C56A3.5 Leucine-rich repeat-containing protein in Caenorhabditis elegans [Q18877]

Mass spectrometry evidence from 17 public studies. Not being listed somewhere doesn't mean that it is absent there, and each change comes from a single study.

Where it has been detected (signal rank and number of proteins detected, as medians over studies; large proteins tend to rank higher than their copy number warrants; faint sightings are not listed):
- embryo: no. 1100 of 1900 (1 study)
- young adult: no. 1900 of 5200 (2 studies, 1500 to 2300)
- whole animal: no. 2200 of 5000 (3 studies, 1300 to 2500)
- gonad: no. 1700 of 2700 (1 study)
- larva: no. 1900 of 3300 (1 study)
- whole organism: no. 2300 of 4500 (5 studies, 1800 to 3200)
- whole body: no. 2700 of 5100 (4 studies, 2200 to 3000)
- dauer larva: no. 2100 of 3100 (1 study)

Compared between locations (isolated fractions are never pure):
- Caenorhabditis elegans | gonad vs intestine, tissue pooled from five worms | 2.9x higher (n=4)